**Rnf17 – Ring finger protein 17, Rattus norvegicus**

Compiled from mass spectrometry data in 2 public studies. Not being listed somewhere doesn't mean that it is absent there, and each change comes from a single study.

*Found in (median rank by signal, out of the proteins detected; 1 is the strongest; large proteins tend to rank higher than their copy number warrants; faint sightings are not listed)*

testis	rank 2200 of 5600 (1 study)
spermatocytes	rank 3000 of 4300 (1 study)

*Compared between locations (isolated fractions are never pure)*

testis vs kidney [Rattus norvegicus]: quantified only in testis (n=4)